## Proteasome inhibitor MG132 versus vehicle in human HEK293T cells in complete medium (1 to 399 of 1599)

HEK293T cells in cysteine-containing defined medium were treated for 24 h with MG132, a peptide aldehyde that blocks the proteasome, or with DMSO. Blocking the proteasome stabilizes short-lived proteins and triggers heat-shock and stress transcription programs.

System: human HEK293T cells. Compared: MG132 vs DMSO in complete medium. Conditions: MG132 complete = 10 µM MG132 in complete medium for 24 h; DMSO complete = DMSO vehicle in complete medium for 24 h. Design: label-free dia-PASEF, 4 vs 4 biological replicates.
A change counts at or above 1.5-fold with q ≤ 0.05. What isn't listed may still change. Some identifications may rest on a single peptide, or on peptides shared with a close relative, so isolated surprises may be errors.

Of 6264 proteins compared, 876 were higher and 723 lower in “MG132 complete” than in “DMSO complete”.

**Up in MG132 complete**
gene,fold
ZFAND2A,47-fold
ATF3,17-fold
PMAIP1,14-fold
MCL1,13-fold
NCOA4,11-fold
HMOX1,10-fold
ID1,9.8-fold
RNF187,8.7-fold
JUN,8.1-fold
NDFIP1,8-fold
TCEAL9,8-fold
OSER1,7.4-fold
CDKN2D,7.2-fold
CTNNB1,7.2-fold
BEX5,7-fold
ID3,6.9-fold
IER5,6.8-fold
EID1,6.5-fold
MRFAP1L1,6.3-fold
MAFF,6.1-fold
CDC25A,5.9-fold
HSPA1L,5.8-fold
RNF149,5.7-fold
CIB1,5.6-fold
APLP2,5.6-fold
ZFAND5,5.5-fold
TRIM11,5.5-fold
HSPA6,5.4-fold
SESN2,5.3-fold
SELENOS,5.3-fold
CDCA4,5.3-fold
MAP1LC3B2/MAP1LC3B,5.3-fold
TRIM44,5.2-fold
GNAS,5.1-fold
AMD1,5-fold
MRFAP1,5-fold
HSF2,4.9-fold
RAB18,4.9-fold
RNF4,4.8-fold
HERPUD1,4.8-fold
CDC42SE1,4.8-fold
PPP1R15B,4.7-fold
CENPE,4.6-fold
HSPA1A/HSPA1B,4.6-fold
CEP15,4.6-fold
RBM23,4.6-fold
PCLO,4.6-fold
DEGS1,4.5-fold
NEU1,4.5-fold
KCTD20,4.5-fold
PPRC1,4.4-fold
BLZF1,4.4-fold
AKIRIN2,4.4-fold
NBPF9,4.3-fold
WWTR1,4.3-fold
GLG1,4.2-fold
TMED7,4.2-fold
ZNF282,4.2-fold
RHOB,4.1-fold
CDC6,4.1-fold
SERINC1,4.1-fold
MARCHF7,4.1-fold
ZNF394,4.1-fold
TSPYL1,4-fold
ITM2B,4-fold
CREB3L2,4-fold
GGNBP2,4-fold
GNAI3,3.9-fold
ORC6,3.9-fold
TAX1BP1,3.9-fold
BUD23,3.9-fold
FAM199X,3.9-fold
RNF111,3.9-fold
SLC20A1,3.9-fold
ATF6,3.9-fold
OTUD1,3.9-fold
C14orf119,3.8-fold
UBE2S,3.8-fold
XBP1,3.8-fold
RNF216,3.8-fold
TUFT1,3.8-fold
CALCOCO2,3.7-fold
KRAS,3.7-fold
STOM,3.7-fold
ASXL1,3.7-fold
NOMO1,3.6-fold
GOLGA7,3.6-fold
PIBF1,3.6-fold
MAFB,3.6-fold
MORF4L2,3.5-fold
NUP210,3.5-fold
MAPK6,3.5-fold
RAB11FIP4,3.5-fold
ATP6V1H,3.5-fold
HHEX,3.5-fold
CDC20,3.5-fold
TNIP2,3.5-fold
COL1A1,3.4-fold
APP,3.4-fold
SPRYD7,3.4-fold
HACD3,3.4-fold
UBE2C,3.4-fold
PCLAF,3.4-fold
POLGARF,3.4-fold
CCHCR1,3.4-fold
NUSAP1,3.4-fold
FBXO5,3.3-fold
SCML1,3.3-fold
UBXN2A,3.3-fold
ZUP1,3.3-fold
BUB1,3.3-fold
PIGK,3.3-fold
RPF1,3.3-fold
HLA-A,3.3-fold
ID4,3.3-fold
SCNM1,3.2-fold
ZNF343,3.2-fold
RAB7A,3.2-fold
ANKRD46,3.2-fold
ZFYVE27,3.2-fold
DDOST,3.2-fold
OS9,3.2-fold
UNG,3.2-fold
CTNNAL1,3.1-fold
SLC38A2,3.1-fold
NBR1,3.1-fold
SIVA1,3.1-fold
SLC4A7,3.1-fold
KIF20A,3.1-fold
AMOTL2,3.1-fold
CSNK1G3,3.1-fold
LAMC1,3.1-fold
AMOTL1,3.1-fold
CCDC28A,3.1-fold
ID2,3.1-fold
TMX2,3.1-fold
POLR1F,3.1-fold
MCM10,3.1-fold
ABCC4,3.1-fold
ZBTB11,3.1-fold
PLK1,3-fold
E2F3,3-fold
GJC1,3-fold
CEP95,3-fold
GATA2,3-fold
ZNF408,3-fold
CENPF,3-fold
CDC23,3-fold
ETNK1,3-fold
DCAF15,3-fold
MORF4L1,3-fold
CASP2,3-fold
EMC7,3-fold
RFWD3,3-fold
EURL,3-fold
EMC4,3-fold
UCK2,3-fold
NUS1,2.9-fold
BCL2L12,2.9-fold
STT3A,2.9-fold
DDIT3,2.9-fold
SKIL,2.9-fold
ATP6AP1,2.9-fold
JUNB,2.9-fold
FTH1,2.9-fold
KIAA1586,2.9-fold
SPCS1,2.9-fold
RPN2,2.9-fold
IFNGR1,2.9-fold
PACC1,2.9-fold
UBALD2,2.9-fold
CCNB1,2.9-fold
SOX4,2.9-fold
TM9SF2,2.8-fold
CCDC77,2.8-fold
CBX6,2.8-fold
SEC11A,2.8-fold
MED6,2.8-fold
CCDC136,2.8-fold
CDT1,2.8-fold
KIF1B,2.8-fold
CYSTM1,2.8-fold
CAPN7,2.8-fold

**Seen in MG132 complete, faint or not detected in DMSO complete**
gene name,replicates detected
GADD45A,4/4
BEX2,4/4
HMGCR,4/4
FOSL2,4/4
GADD45B,4/4
AKIRIN1,4/4
TMEM59,4/4
ARC,4/4
RNF38,4/4
PPP1R15A,4/4
ITM2C,4/4
TMBIM6,4/4
DDIT4,4/4
HIF1A,4/4
DKK1,4/4
ZDHHC13,4/4
RGPD8,4/4
CCND2,4/4
CREBRF,4/4
RND3,4/4
EID2,4/4
RNF19B,4/4
PELI2,4/4
TMEM59L,4/4
PNRC1,4/4
LOC102724250,4/4
CHAC1,4/4
MKLN1,4/4
LRRC61,4/4
NRIP3,4/4
MAPK8IP2,4/4

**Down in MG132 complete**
gene,fold
SMOC1,7.7-fold
CHCHD10,5.2-fold
SDC2,4.5-fold
PPP1R1A,4.2-fold
FBXO7,4-fold
SNX33,3.9-fold
SDHAF4,3.8-fold
MT1X,3.8-fold
HMGN4,3.7-fold
CFAP418,3.7-fold
LMOD1,3.5-fold
CDS2,3.4-fold
POU3F2,3.4-fold
PCSK1N,3.4-fold
PTPRK,3.4-fold
TRIM65,3.4-fold
PLPP6,3.3-fold
NRCAM,3.2-fold
CAMKK2,3.2-fold
CSPG5,3.1-fold
DERPC,3.1-fold
MICU1,3.1-fold
PLIN3,3-fold
MSRB2,3-fold
UQCC3,3-fold
MT2A,2.9-fold
UQCC6,2.9-fold
COX4I1,2.9-fold
COA5,2.8-fold
GALNS,2.8-fold
KIAA1217,2.8-fold
ISCA1,2.8-fold
TOMM6,2.8-fold
ARHGEF16,2.7-fold
TIMM8B,2.7-fold
TMCC1,2.7-fold
FANCA,2.7-fold
TPD52,2.7-fold
CHCHD2,2.6-fold
TRIM71,2.6-fold
MAP2K7,2.6-fold
CALY,2.6-fold
IRS4,2.5-fold
MRPS18C,2.5-fold
NDUFA3,2.5-fold
DNAJC14,2.5-fold
SDC1,2.5-fold
PXK,2.5-fold
EXO1,2.4-fold
PROCR,2.4-fold
ISCU,2.4-fold
LCORL,2.4-fold
SRGAP1,2.4-fold
IGFBP2,2.4-fold
GLRX5,2.4-fold
LYRM7,2.4-fold
ARSA,2.4-fold
OXLD1,2.4-fold
CADM1,2.4-fold
SP8,2.4-fold
MAPK1IP1L,2.4-fold
CAST,2.3-fold
IREB2,2.3-fold
STK11IP,2.3-fold
TPD52L1,2.3-fold
PKIB,2.3-fold
DCAF16,2.3-fold
HMGN1,2.3-fold
MRC2,2.3-fold
SAMD13,2.3-fold
COPS9,2.3-fold
FUOM,2.3-fold
AHNAK2,2.3-fold
KIF5A,2.3-fold
ABRACL,2.3-fold
SLC39A10,2.3-fold
SCP2,2.3-fold
NRGN,2.2-fold
MAPT,2.2-fold
HMGN3,2.2-fold
PAX2,2.2-fold
LTBP1,2.2-fold
DAP,2.2-fold
NDUFS6,2.2-fold
SERPINI1,2.2-fold
NDUFAF8,2.2-fold
TLK1,2.2-fold
GON7,2.2-fold
AGRN,2.2-fold
LSM5,2.2-fold
ARG2,2.2-fold
SAPCD2,2.2-fold
NDUFA7,2.2-fold
TRIAP1,2.2-fold
CMC4,2.2-fold
CST3,2.2-fold
MRPL55,2.2-fold
ACBD7,2.2-fold
LEO1,2.2-fold
SLITRK5,2.2-fold
UVRAG,2.2-fold
HCLS1,2.2-fold
DVL1,2.2-fold
PODXL2,2.1-fold
RAVER2,2.1-fold
PANK1,2.1-fold
TIMM8A,2.1-fold
NUCKS1,2.1-fold
ZNF524,2.1-fold
TPD52L2,2.1-fold
PABIR1,2.1-fold
ZNF536,2.1-fold
UNK,2.1-fold
TBL1Y,2.1-fold
ATOX1,2.1-fold
HILPDA,2.1-fold
FDX1,2.1-fold
ZNF428,2.1-fold
SNTB1,2.1-fold
MTURN,2.1-fold
SNCA,2.1-fold
MTFR1L,2.1-fold
HMGN2,2.1-fold
C5orf24,2.1-fold
ARMCX5,2.1-fold
TXN,2.1-fold
DOCK1,2.1-fold
PLBD2,2.1-fold
KITLG,2.1-fold
DOCK4,2.1-fold
WDR25,2.1-fold
TCEAL3,2.1-fold
PARN,2.1-fold
ANKRD27,2.1-fold
FOXP2,2.1-fold
C15orf40,2.1-fold
ELOF1,2.1-fold
ADD3,2.1-fold
PLCL2,2.1-fold
COL9A3,2.1-fold
RPP25,2.1-fold
PCIF1,2-fold
MNX1,2-fold
SSBP3,2-fold
ANAPC15,2-fold
GCFC2,2-fold
BCAS3,2-fold
GCSH,2-fold
RECQL4,2-fold
DYNC2I1,2-fold
MRPL14,2-fold
MDK,2-fold
COX17,2-fold
NFU1,2-fold
PYM1,2-fold
PCNP,2-fold
TBC1D5,2-fold
ZMYM3,2-fold
IFT88,2-fold
FLYWCH1,2-fold
CTU1,2-fold
SUMO2,2-fold
VLDLR,2-fold
UNCX,2-fold
SLIRP,2-fold
PPP1R13L,2-fold
NUDCD2,2-fold
EIF2AK4,2-fold
SFXN1,2-fold
DPF3,2-fold
CAMSAP3,2-fold
C1orf52,2-fold
GLRX,2-fold
DBI,2-fold
TIMM13,2-fold
CTSC,2-fold
NDUFV3,2-fold
PAG1,2-fold
STMN1,2-fold
RNASET2,2-fold
WIPI2,2-fold
FHIP1B,2-fold

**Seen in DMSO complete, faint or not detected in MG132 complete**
gene,replicates detected
TMSB15A/TMSB15B/TMSB15C,4/4
MAMLD1,4/4
NRN1,4/4

Heat-shock and proteotoxic stress proteins rise strongly: ZFAND2A, HSPA6, HSPA1L, ATF3 and HMOX1. So do classic short-lived proteasome substrates such as MCL1, NOXA (PMAIP1), beta-catenin and CDC25A. Several mitochondrial respiratory-chain proteins fall (the assembly factors COA5, UQCC3 and SDHAF4, and the cytochrome c oxidase subunit COX4I1), and 24 h of MG132 is toxic enough that some changes may reflect cell death.